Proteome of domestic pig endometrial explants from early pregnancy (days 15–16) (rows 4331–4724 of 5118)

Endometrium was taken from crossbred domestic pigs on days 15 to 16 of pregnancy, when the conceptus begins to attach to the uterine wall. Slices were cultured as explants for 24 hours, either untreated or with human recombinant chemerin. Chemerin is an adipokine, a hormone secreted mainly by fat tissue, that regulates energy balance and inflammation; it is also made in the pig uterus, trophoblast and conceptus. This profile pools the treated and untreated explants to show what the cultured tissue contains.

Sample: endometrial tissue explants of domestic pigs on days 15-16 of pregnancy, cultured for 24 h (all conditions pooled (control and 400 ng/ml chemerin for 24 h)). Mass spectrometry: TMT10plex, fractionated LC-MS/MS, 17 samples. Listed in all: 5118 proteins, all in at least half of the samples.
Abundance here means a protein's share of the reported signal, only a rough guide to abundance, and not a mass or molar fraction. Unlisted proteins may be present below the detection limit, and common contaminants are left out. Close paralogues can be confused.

Gene,Protein name,Abundance (ppm),Seen in
RPL35,Large ribosomal subunit protein uL29,12,17/17
TBC1D10B,TBC1 domain family member 10B,12,9/17
RSPH4A,Radial spoke head protein 4 homolog A isoform 1,12,17/17
STK25,Protein kinase domain-containing protein,12,17/17
PHF14,Uncharacterized protein,12,17/17
CASP8,Caspase-8,12,17/17
STC1,Uncharacterized protein,12,17/17
TBC1D5,Rab-GAP TBC domain-containing protein,12,17/17
KERA,LRRNT domain-containing protein,12,17/17
SLC30A1,Solute carrier family 30 member 1,12,17/17
BRAT1,BRCA1-associated ATM activator 1 isoform 2,12,17/17
SYNPO,Uncharacterized protein,12,17/17
PSMF1,Proteasome inhibitor PI31 subunit,12,17/17
APOM,Apolipoprotein M,12,9/17
ABL1,Tyrosine-protein kinase,12,17/17
PLA2G7,Platelet-activating factor acetylhydrolase,12,17/17
HDHD5,Uncharacterized protein,12,17/17
XPOT,Exportin-T,12,9/17
TFE3,Transcription factor E3 isoform 1,12,17/17
IL1RAP,Uncharacterized protein,12,17/17
TSPAN31,Tetraspanin-31,12,17/17
SIAE,SASA domain-containing protein,12,17/17
SEMA4B,Sema domain-containing protein,12,17/17
HACE1,Uncharacterized protein,12,17/17
UBQLN2,Uncharacterized protein,12,17/17
CYTH1,Uncharacterized protein,12,17/17
BYSL,Uncharacterized protein,12,17/17
UTP14A,Uncharacterized protein,12,17/17
PRKG1,cGMP-dependent protein kinase,12,17/17
SNX24,PX domain-containing protein,12,17/17
RNASEH1,Ribonuclease H1,12,17/17
PPIE,Peptidyl-prolyl cis-trans isomerase E,12,9/17
CALCOCO1,Uncharacterized protein,12,17/17
SLC2A8,"Solute carrier family 2, facilitated glucose transporter member 8 isoform 1",12,17/17
WDR70,WD_REPEATS_REGION domain-containing protein,12,9/17
ADHFE1,Alcohol dehydrogenase iron-containing protein 1,12,9/17
FKRP,Ribitol-5-phosphate transferase,12,17/17
NOP14,Uncharacterized protein,12,17/17
SLC4A2,Anion exchange protein,12,17/17
IQCE,Uncharacterized protein,12,9/17
MT-ND1,NADH-ubiquinone oxidoreductase chain 1,12,17/17
CLEC14A,C-type lectin domain family 14 member A,12,9/17
THUMPD3,THUMP domain-containing protein 3 isoform X1,12,17/17
NMD3,60S ribosomal export protein NMD3,12,17/17
TRABD,Uncharacterized protein,12,17/17
TCP11L1,T-complex protein 11-like protein 1,12,17/17
TDRD3,Tudor domain-containing protein 3,12,17/17
BAD,Uncharacterized protein,12,17/17
AGFG2,Arf-GAP domain-containing protein,12,17/17
RBBP6,E3 ubiquitin-protein ligase RBBP6 isoform 2,12,9/17
RRP7A,Uncharacterized protein,12,17/17
RENBP,N-acylglucosamine 2-epimerase,12,17/17
AGXT2,Uncharacterized protein,12,17/17
MICALL2,Uncharacterized protein,12,17/17
MGLL,Uncharacterized protein,12,17/17
DDX27,RNA helicase,12,9/17
OGFOD1,2-oxoglutarate and iron-dependent oxygenase domain-containing protein 1,12,17/17
CEBPD,BZIP domain-containing protein,11,9/17
PLEK,Uncharacterized protein,11,17/17
APOBEC3B,Uncharacterized protein,11,17/17
COMMD9,COMM domain-containing protein,11,17/17
MPDU1,Mannose-P-dolichol utilization defect 1 protein,11,17/17
ST6GALNAC1,Uncharacterized protein,11,17/17
P2RX4,P2X purinoceptor,11,17/17
COQ7,"5-demethoxyubiquinone hydroxylase, mitochondrial",11,17/17
EHMT2,Uncharacterized protein,11,17/17
FAM111B,Uncharacterized protein,11,17/17
TUT7,Uncharacterized protein,11,17/17
MAP3K7,Mitogen-activated protein kinase kinase kinase 7,11,17/17
RSPH1,Uncharacterized protein,11,17/17
EIF2B5,eIF-2B GDP-GTP exchange factor subunit epsilon,11,17/17
BLOC1S3,Biogenesis of lysosome-related organelles complex 1 subunit 3,11,17/17
GGA2,Uncharacterized protein,11,17/17
RECK,Uncharacterized protein,11,17/17
KAT7,Histone acetyltransferase,11,17/17
C4BPB,C4b-binding protein beta chain isoform 1,11,9/17
PLSCR4,Phospholipid scramblase,11,17/17
CDC123,Cell division cycle protein 123 homolog,11,17/17
SALL2,Uncharacterized protein,11,17/17
PALD1,PTPc_motif domain-containing protein,11,17/17
PDE2A,Phosphodiesterase,11,17/17
MMP13,Collagenase 3,11,9/17
AP4E1,AP-4 complex subunit epsilon,11,17/17
SIRT1,NAD-dependent protein deacetylase sirtuin-1 isoform a,11,17/17
TMCC1,Uncharacterized protein,11,9/17
MRTFB,Phosphatase and actin regulator,11,17/17
MARK2,Non-specific serine/threonine protein kinase,11,17/17
DBR1,DBR1 domain-containing protein,11,17/17
ACTR3B,Actin-related protein 3B isoform 1,11,17/17
CTSA,Carboxypeptidase,11,17/17
YPEL5,Protein yippee-like,11,17/17
CCDC86,Coiled-coil domain-containing protein 86,11,17/17
GRAMD4,GRAM domain-containing protein,11,17/17
AACS,Acetoacetyl-CoA synthetase,11,17/17
BRWD1,Proteasome assembly chaperone 1,11,17/17
B4GALT5,"Beta-1,4-galactosyltransferase 5",11,17/17
STK11IP,Uncharacterized protein,11,17/17
SRM,Uncharacterized protein,11,17/17
FAM174B,Uncharacterized protein,11,9/17
MMP1,Interstitial collagenase,11,17/17
LOC100739508,GST class-pi,11,17/17
ACOT13,Uncharacterized protein,11,17/17
PLCG2,"1-phosphatidylinositol 4,5-bisphosphate phosphodiesterase gamma",11,17/17
TUBA8,Tubulin alpha chain,11,17/17
AKR1C3,Aldo_ket_red domain-containing protein,11,17/17
SMARCA1,Uncharacterized protein,11,17/17
CLEC16A,FPL domain-containing protein,11,17/17
GLYR1,Uncharacterized protein,11,9/17
MSTO1,Protein misato homolog 1,11,17/17
ARHGAP4,Uncharacterized protein,11,17/17
DCTPP1,dCTP pyrophosphatase 1,11,17/17
HGH1,Protein HGH1 homolog,11,17/17
EBAG9,Receptor-binding cancer antigen expressed on SiSo cells,11,9/17
TMEM41B,Transmembrane protein 41B isoform X1,11,17/17
DCAF5,WD_REPEATS_REGION domain-containing protein,11,17/17
MAPK8IP3,C-Jun-amino-terminal kinase-interacting protein 3 isoform X9,11,17/17
ELP3,Elongator complex protein 3,11,17/17
MZB1,Marginal zone B-and B1-cell-specific protein,11,17/17
RHPN2,Uncharacterized protein,11,9/17
CIC,HMG box domain-containing protein,11,17/17
STK36,Protein kinase domain-containing protein,11,17/17
RAB11FIP5,Uncharacterized protein,11,17/17
C16H5orf22,Chromosome 16 C5orf22 homolog,11,17/17
SGCD,Sarcoglycan delta,11,17/17
SOS1,Uncharacterized protein,11,9/17
GNPTG,DMAP_binding domain-containing protein,11,17/17
INPPL1,"Phosphatidylinositol 3,4,5-trisphosphate 5-phosphatase 2",11,17/17
GNL2,Nucleolar GTP-binding protein 2,10,17/17
IPO8,Importin N-terminal domain-containing protein,10,17/17
EPDR1,Mammalian ependymin-related protein 1,10,17/17
ZNF830,Coiled-coil domain-containing protein 16,10,17/17
TTC39A,Uncharacterized protein,10,17/17
TTC27,TPR_REGION domain-containing protein,10,17/17
EFEMP1,Uncharacterized protein,10,17/17
YIF1A,Uncharacterized protein,10,9/17
ITGA10,Uncharacterized protein,10,17/17
RPL23,Large ribosomal subunit protein uL14,10,17/17
DNMBP,Dynamin-binding protein,10,17/17
APCS,Serum amyloid P-component,10,17/17
DCUN1D3,DCN1-like protein,10,17/17
ATP23,Mitochondrial inner membrane protease ATP23,10,17/17
IFT57,Intraflagellar transport protein 57 homolog,10,17/17
ARHGAP12,Uncharacterized protein,10,17/17
PAIP2,Uncharacterized protein,10,17/17
ARFGAP1,Arf-GAP domain-containing protein,10,17/17
FAM98A,Uncharacterized protein,10,17/17
MAGI1,Uncharacterized protein,10,9/17
UFC1,Ubiquitin-fold modifier-conjugating enzyme 1,10,17/17
MPDZ,Uncharacterized protein,10,17/17
PLTP,BPI2 domain-containing protein,10,17/17
GLYATL2,Glycine N-acyltransferase-like protein 2 isoform X1,10,9/17
TSEN54,tRNA_int_end_N2 domain-containing protein,10,17/17
TMEM87B,Uncharacterized protein,10,17/17
DKK3,Dickkopf_N domain-containing protein,10,17/17
HERC5,HECT domain-containing protein,10,9/17
TECTA,Ubiquitin-like domain-containing protein,10,17/17
EIF4ENIF1,Uncharacterized protein,10,9/17
KANK4,ANK_REP_REGION domain-containing protein,10,17/17
CHST2,Sulfotransferase,10,9/17
UBE2F,UBC core domain-containing protein,10,17/17
POMGNT1,"Protein O-linked-mannose beta-1,2-N-acetylglucosaminyltransferase 1",10,17/17
NEMF,NFACT-R_1 domain-containing protein,10,17/17
TNPO3,Xpo1 domain-containing protein,10,17/17
DNMT3A,DNA (cytosine-5-)-methyltransferase,10,17/17
MAP3K2,Protein kinase domain-containing protein,10,9/17
COG2,DUF3510 domain-containing protein,10,17/17
FBXO21,YccV-like domain-containing protein,10,17/17
CTCF,Uncharacterized protein,10,17/17
PLEKHA6,PH domain-containing protein,10,9/17
TMEM214,Uncharacterized protein,10,9/17
LOC100739080,Peptidase S1 domain-containing protein,10,17/17
MTMR6,Phosphatidylinositol-3-phosphate phosphatase,10,17/17
DVL3,Segment polarity protein dishevelled homolog DVL-3,10,9/17
BSDC1,BSD domain-containing protein,10,17/17
VIL1,Villin-1,10,17/17
MORC3,CW-type domain-containing protein,10,17/17
KDM4A,[Histone H3]-trimethyl-L-lysine(9) demethylase,10,17/17
MTRES1,Uncharacterized protein,10,16/17
CYP39A1,Uncharacterized protein,10,17/17
GPS2,Uncharacterized protein,10,17/17
ITPRIP,"Inositol 1,4,5-trisphosphate receptor-interacting protein",9.9,17/17
BRAP,Uncharacterized protein,9.9,17/17
METTL1,tRNA (guanine-N(7)-)-methyltransferase,9.9,17/17
GNA14,Guanine nucleotide-binding protein alpha 14,9.9,9/17
TGFBRAP1,CNH domain-containing protein,9.9,17/17
FBXO22,F-box only protein 22 isoform a,9.9,17/17
FAM120B,Uncharacterized protein,9.9,17/17
MEF2C,Myocyte-specific enhancer factor 2C,9.9,17/17
FAS,Tumor necrosis factor receptor superfamily member 6,9.8,17/17
CLASRP,DRY_EERY domain-containing protein,9.8,17/17
RUNDC1,RUN domain-containing protein 1 isoform 1,9.8,17/17
DOHH,Deoxyhypusine hydroxylase,9.8,17/17
GFER,Sulfhydryl oxidase,9.8,17/17
CSNK2A2,Protein kinase domain-containing protein,9.8,9/17
NHLRC3,NHL repeat containing 3,9.8,17/17
MAPK7,Mitogen-activated protein kinase,9.8,17/17
MBP,Myelin basic protein,9.8,17/17
MYG1,Uncharacterized protein,9.7,17/17
CEP131,Uncharacterized protein,9.7,17/17
ISG20,Exonuclease domain-containing protein,9.7,17/17
TMEM209,Transmembrane protein 209,9.7,9/17
OXLD1,Oxidoreductase-like domain-containing protein,9.7,17/17
MRPL11,Ribosomal_L11 domain-containing protein,9.7,17/17
ELMOD2,ELMO domain-containing protein,9.7,17/17
RNF214,RING finger protein 214 isoform 1,9.7,17/17
ARHGAP35,Rho GTPase-activating protein 35,9.7,17/17
MT-CO1,Cytochrome c oxidase subunit 1,9.7,17/17
FAM172A,Arb2 domain-containing protein,9.7,17/17
LGALS8,Galectin,9.6,17/17
H2BU1,Histone H2B,9.6,17/17
ALOX15B,Uncharacterized protein,9.6,9/17
HAUS6,HAUS6_N domain-containing protein,9.6,17/17
PCDHGA4,Uncharacterized protein,9.6,17/17
EXOSC4,Exosome complex component RRP41,9.6,17/17
RUFY2,Uncharacterized protein,9.5,17/17
SMAP2,Uncharacterized protein,9.5,17/17
CASC3,Protein CASC3,9.5,17/17
PRPSAP1,Pribosyltran_N domain-containing protein,9.5,17/17
PTDSS1,L-serine-phosphatidylethanolamine phosphatidyltransferase,9.5,9/17
SLC16A7,Monocarboxylate transporter 2,9.5,9/17
RDH13,Uncharacterized protein,9.5,17/17
IWS1,TFIIS N-terminal domain-containing protein,9.4,17/17
ATP11B,Phospholipid-transporting ATPase,9.4,17/17
MRPL38,"39S ribosomal protein L38, mitochondrial",9.4,17/17
GNPTAB,LNR domain-containing protein,9.4,17/17
B4GALT7,Uncharacterized protein,9.4,17/17
MRPS9,"28S ribosomal protein S9, mitochondrial",9.4,17/17
KIT,Mast/stem cell growth factor receptor Kit,9.4,17/17
IFT43,Intraflagellar transport protein 43 homolog isoform 2,9.4,17/17
NFS1,"Cysteine desulfurase, mitochondrial",9.4,17/17
CRBN,Protein cereblon,9.4,17/17
GTF3C3,General transcription factor 3C polypeptide 3 isoform 1,9.3,9/17
SAP130,SAP130_C domain-containing protein,9.3,17/17
REPS2,Uncharacterized protein,9.3,17/17
CDK6,Cyclin-dependent kinase 6,9.3,17/17
MFSD1,Uncharacterized protein,9.3,17/17
DICER1,Endoribonuclease Dicer,9.3,17/17
MON1B,Vacuolar fusion protein MON1 homolog,9.3,17/17
IREB2,Iron-responsive element-binding protein 2,9.3,17/17
ANKRD17,ANK_REP_REGION domain-containing protein,9.3,17/17
SLC35F6,Solute carrier family 35 member F6,9.2,17/17
INPP5B,Phosphoinositide 5-phosphatase,9.2,17/17
SLC25A5,ADP/ATP translocase 2,9.2,17/17
MRPL28,"39S ribosomal protein L28, mitochondrial",9.2,9/17
CHD1L,Uncharacterized protein,9.2,9/17
CCDC40,Uncharacterized protein,9.1,17/17
NKAP,Nkap_C domain-containing protein,9.1,17/17
PID1,Phosphotyrosine interaction domain containing 1,9.1,17/17
LOC106510200,Glutathione S-transferase,9.1,17/17
PGPEP1,Pyroglutamyl-peptidase I,9.1,17/17
ARRB2,Arrestin_C domain-containing protein,9.1,17/17
ALG2,"GDP-Man:Man(1)GlcNAc(2)-PP-Dol alpha-1,3-mannosyltransferase",9.1,17/17
EXOC3L2,Uncharacterized protein,9,9/17
PAOX,Uncharacterized protein,9,9/17
MLYCD,Malonyl-CoA decarboxylase,9,17/17
PREPL,Uncharacterized protein,8.9,17/17
UBTD1,Ubiquitin domain-containing protein 1,8.9,17/17
DNAJC17,DnaJ homolog subfamily C member 17,8.9,17/17
USP48,Ubiquitinyl hydrolase 1,8.9,9/17
CFAP20,Cilia-and flagella-associated protein 20,8.9,9/17
CERS6,Homeobox domain-containing protein,8.9,17/17
MIOS,GATOR complex protein MIOS isoform X1,8.9,17/17
TACC2,Uncharacterized protein,8.9,9/17
OPHN1,Oligophrenin-1 isoform X3,8.8,17/17
TCF4,Transcription factor 4 isoform X17,8.8,9/17
MAST3,Non-specific serine/threonine protein kinase,8.8,17/17
TTC25,Outer dynein arm-docking complex subunit 4,8.8,17/17
TAB1,PPM-type phosphatase domain-containing protein,8.8,17/17
B3GNT9,Hexosyltransferase,8.8,17/17
WASHC1,WH2 domain-containing protein,8.8,17/17
ADCK5,Putative aarF domain-containing protein kinase 5 isoform X2,8.8,17/17
EVI5,Rab-GAP TBC domain-containing protein,8.8,17/17
PPP1R13L,Uncharacterized protein,8.8,17/17
USP34,USP domain-containing protein,8.8,17/17
KIF5C,Kinesin-like protein,8.8,17/17
DNAH9,Uncharacterized protein,8.8,17/17
INHBA,Inhibin beta A chain,8.7,17/17
DDX60,Helicase ATP-binding domain-containing protein,8.7,17/17
SLC1A4,Neutral amino acid transporter A isoform 1,8.7,17/17
TAPT1,Uncharacterized protein,8.7,17/17
PAXBP1,GCFC domain-containing protein,8.7,9/17
RPAP1,Uncharacterized protein,8.7,17/17
PIK3C3,Phosphatidylinositol 3-kinase catalytic subunit type 3,8.7,17/17
EPHA2,Receptor protein-tyrosine kinase,8.7,17/17
TRAPPC6B,Uncharacterized protein,8.7,9/17
AIDA,Uncharacterized protein,8.7,17/17
BRIX1,Brix domain-containing protein 2,8.7,17/17
XDH,FAD-binding PCMH-type domain-containing protein,8.7,17/17
GMIP,Uncharacterized protein,8.7,9/17
ATG12,Ubiquitin-like protein ATG12,8.6,17/17
NDRG4,Protein NDRG4 isoform 2,8.6,17/17
WDR60,WD repeat-containing protein 60 isoform X1,8.6,17/17
CLCN3,Chloride channel protein,8.6,17/17
BLOC1S5,Biogenesis of lysosome-related organelles complex 1 subunit 5,8.6,17/17
NAA16,"N-alpha-acetyltransferase 16, NatA auxiliary subunit isoform X1",8.6,17/17
FLI1,ETS domain-containing protein,8.6,17/17
SMC6,AAA_23 domain-containing protein,8.6,17/17
WARS2,Tryptophanyl-tRNA synthetase,8.5,17/17
SLC27A4,Uncharacterized protein,8.5,17/17
CYB561,Transmembrane ascorbate-dependent reductase CYB561,8.5,9/17
MRPL45,Tim44 domain-containing protein,8.5,17/17
FBXL8,F-box domain-containing protein,8.5,17/17
CRYGS,Beta-crystallin S,8.5,17/17
ALKBH6,Alpha-ketoglutarate-dependent dioxygenase alkB homolog 6 isoform 2,8.4,9/17
MTX3,Metaxin,8.4,9/17
MAPK8,Mitogen-activated protein kinase,8.4,17/17
MINPP1,"2,3-bisphosphoglycerate 3-phosphatase",8.4,17/17
PDCL,Phosducin-like protein,8.4,17/17
SHANK3,Uncharacterized protein,8.4,9/17
AXL,Receptor protein-tyrosine kinase,8.4,9/17
RRP12,Uncharacterized protein,8.3,17/17
HYAL2,Hyaluronidase,8.3,17/17
GPLD1,Glycosyl-phosphatidylinositol-specific phospholipase D,8.3,17/17
TRMT61A,tRNA (adenine(58)-N(1))-methyltransferase catalytic subunit TRMT61A,8.3,17/17
KIF15,Kinesin motor domain-containing protein,8.3,9/17
MLPH,RabBD domain-containing protein,8.2,17/17
BCL9L,B-cell CLL/lymphoma 9-like protein isoform X1,8.2,17/17
A0A5G2QE67,Calponin-homology (CH) domain-containing protein,8.2,17/17
PLEKHF2,Pleckstrin homology domain-containing family F member 2,8.2,9/17
RIOK1,Serine/threonine-protein kinase RIO1,8.2,17/17
SPP1,Osteopontin,8.2,17/17
MIB1,RING-type E3 ubiquitin transferase,8.1,17/17
CPNE8,Copine-8,8.1,9/17
FAM83H,FAM83 domain-containing protein,8.1,17/17
NET1,Uncharacterized protein,8.1,17/17
INA,Alpha-internexin,8.1,17/17
TANGO6,Uncharacterized protein,8.1,17/17
RPL14,Large ribosomal subunit protein eL14,8.1,17/17
MMP19,ZnMc domain-containing protein,8,17/17
CD34,Uncharacterized protein,8,17/17
UXS1,UDP-glucuronate decarboxylase 1,8,9/17
ARAP3,Uncharacterized protein,8,9/17
BCCIP,BRCA2 and CDKN1A-interacting protein,8,17/17
PAK4,Non-specific serine/threonine protein kinase,8,17/17
DOK2,Uncharacterized protein,8,17/17
IPO13,Importin N-terminal domain-containing protein,8,17/17
MUL1,RING-type E3 ubiquitin transferase,8,17/17
CSNK1G1,Non-specific serine/threonine protein kinase,8,17/17
PUM3,Pumilio homolog 3,7.9,17/17
SLC25A17,Uncharacterized protein,7.9,17/17
CYRIA,Protein FAM49A isoform X1,7.9,17/17
RANBP10,Uncharacterized protein,7.9,17/17
ADA2,Adenosine deaminase 2,7.9,17/17
ESRRA,Nuclear receptor domain-containing protein,7.9,17/17
ARPP19,cAMP-regulated phosphoprotein 19,7.9,17/17
KATNAL1,Multifunctional fusion protein,7.9,17/17
POLR1A,DNA-directed RNA polymerase subunit,7.9,17/17
SP110,Uncharacterized protein,7.9,9/17
NOC4L,Nucleolar complex protein 4 homolog,7.9,17/17
MAP3K20,Uncharacterized protein,7.8,17/17
RETREG3,Reticulophagy regulator 3,7.8,17/17
PXDC1,Uncharacterized protein,7.8,17/17
ALDH1L1,10-formyltetrahydrofolate dehydrogenase,7.8,16/17
SLC41A3,Uncharacterized protein,7.8,9/17
LMOD1,Leiomodin-1,7.8,17/17
INTS8,Uncharacterized protein,7.7,17/17
SPINT1,Uncharacterized protein,7.7,17/17
RANBP9,Uncharacterized protein,7.7,17/17
VANGL1,Vang-like protein,7.7,17/17
RPRD1A,CID domain-containing protein,7.7,17/17
CC2D2A,C2 domain-containing protein,7.7,9/17
MED12,Med12 domain-containing protein,7.7,17/17
CCDC141,Ig-like domain-containing protein,7.7,17/17
JAK1,Tyrosine-protein kinase,7.7,17/17
MCT7,Tryptase,7.7,9/17
ANKRD28,ANK_REP_REGION domain-containing protein,7.7,17/17
SIKE1,Uncharacterized protein,7.7,9/17
INTS2,Uncharacterized protein,7.6,9/17
AFF1,AF4/FMR2 family member 1 isoform X5,7.6,17/17
TIMP1,Metalloproteinase inhibitor 1,7.6,9/17
CAP2,Adenylyl cyclase-associated protein,7.6,17/17
CMTM5,Uncharacterized protein,7.6,9/17
NACC1,Uncharacterized protein,7.6,17/17
MORC2,CW-type domain-containing protein,7.6,17/17
GAMT,Guanidinoacetate N-methyltransferase,7.6,9/17
GTF2B,General transcription factor TFIIB,7.6,9/17
NME7,Nucleoside diphosphate kinase 7,7.5,17/17
ALOX5,Uncharacterized protein,7.5,17/17
TVP23C,Golgi apparatus membrane protein TVP23 homolog,7.5,17/17
DGKQ,Diacylglycerol kinase,7.5,17/17
LRATD1,LRAT domain-containing protein,7.5,17/17
PIGO,GPI ethanolamine phosphate transferase 3,7.5,17/17
SLTM,RRM domain-containing protein,7.5,17/17
DHX57,Uncharacterized protein,7.5,17/17
BDP1,SANT domain-containing protein,7.5,9/17
RNF149,RING-type domain-containing protein,7.5,17/17
SEC14L1,Uncharacterized protein,7.4,17/17
AP3S1,Clat_adaptor_s domain-containing protein,7.4,9/17
PBRM1,Protein polybromo-1 isoform X25,7.4,17/17
KIF7,Kinesin motor domain-containing protein,7.4,17/17
GRB7,Uncharacterized protein,7.4,17/17
ADGRL4,Uncharacterized protein,7.4,17/17
KIDINS220,ANK_REP_REGION domain-containing protein,7.3,17/17
TRAF3IP1,TRAF3-interacting protein 1 isoform X6,7.3,17/17